## Metabolites identified in mouse liver

Mice were given one intraperitoneal injection of ampicillin, vancomycin or saline and were dissected one or six days later. Liver lobes were homogenized, extracted in methanol and analysed by positive-mode LC-MS/MS. Samples from all conditions are combined.

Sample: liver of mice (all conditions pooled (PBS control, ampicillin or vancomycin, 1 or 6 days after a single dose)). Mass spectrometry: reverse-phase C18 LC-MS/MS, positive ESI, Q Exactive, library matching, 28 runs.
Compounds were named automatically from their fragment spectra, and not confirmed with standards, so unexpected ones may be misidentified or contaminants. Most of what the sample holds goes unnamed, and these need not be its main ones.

| Name | Runs seen in |
| --- | --- |
| Ergothioneine | 28/28 |
| Pantothenic acid | 28/28 |
| Glycerophosphocholine | 27/28 |
| Lumichrome | 27/28 |
| Riboflavin | 27/28 |
| 5-Methyltetrahydrofolic acid | 24/28 |
| Aminobenzoyl-glutamic acid | 24/28 |
| N6-Succinyladenosine | 22/28 |
| Spermine | 13/28 |
| Adenosine | 5/28 |
| Cysteinylglycine | 5/28 |
| Glycyl-phenylalanine | 4/28 |
| S-Adenosylhomocysteine | 3/28 |

Folate metabolism is represented by 5-methyltetrahydrofolate and by aminobenzoyl-glutamate, a folate breakdown product. Riboflavin appears together with its degradation product lumichrome. Ergothioneine, a dietary antioxidant that tissues take up through a dedicated transporter, is also present, as is S-adenosylhomocysteine from the methylation cycle.